SPAG7, sperm associated antigen 7, Sus scrofa

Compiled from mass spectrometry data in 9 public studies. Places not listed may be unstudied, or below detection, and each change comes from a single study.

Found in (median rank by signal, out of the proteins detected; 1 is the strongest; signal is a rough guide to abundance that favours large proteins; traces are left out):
* longissimus dorsi muscle [no. 1600 of 5100 (1 study)]
* right ventricle [no. 1600 of 5000 (1 study)]
* left ventricle [no. 1800 of 5000 (1 study)]
* left atrium [no. 2000 of 5200 (1 study)]
* right atrium [no. 2100 of 5200 (1 study)]
* pancreatic ductal organoids [no. 2900 of 8300 (1 study)]
* peripheral blood mononuclear cells [no. 2000 of 2800 (1 study)]
* granulosa cells [no. 2800 of 4300 (1 study)]
* pancreas [no. 3500 of 6500 (2 studies, 2500 to 4500)]
* anterior pituitary cells [no. 3700 of 6400 (1 study)]
* lung [no. 3700 of 6100 (1 study)]